== B4E1U3 (cDNA FLJ52216, highly similar to Actin-like protein 3) in Homo sapiens ==

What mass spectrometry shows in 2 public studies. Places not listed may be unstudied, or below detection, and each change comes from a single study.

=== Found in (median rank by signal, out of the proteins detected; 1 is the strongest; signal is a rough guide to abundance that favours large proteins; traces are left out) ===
  SEM cells  #640 of 8100 (1 study)
  Mast97 cells  #2600 of 8700 (1 study)
  MAST109 cells  #2700 of 8700 (1 study)
  KCNR cells  #2800 of 8700 (1 study)